**TGGT1_309740, LSM domain-containing protein in Toxoplasma gondii [A0A125YS34]**

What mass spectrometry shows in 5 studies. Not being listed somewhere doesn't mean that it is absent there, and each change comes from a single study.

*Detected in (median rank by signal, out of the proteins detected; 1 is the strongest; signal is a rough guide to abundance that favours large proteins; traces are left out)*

  tachyzoites [no. 900 of 4400 (3 studies, 540 to 1600)]
  cultured cells [no. 800 of 2600 (1 study)]

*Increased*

  Toxoplasma gondii infection vs uninfected [cultured human cells]: quantified only in infected (n=6)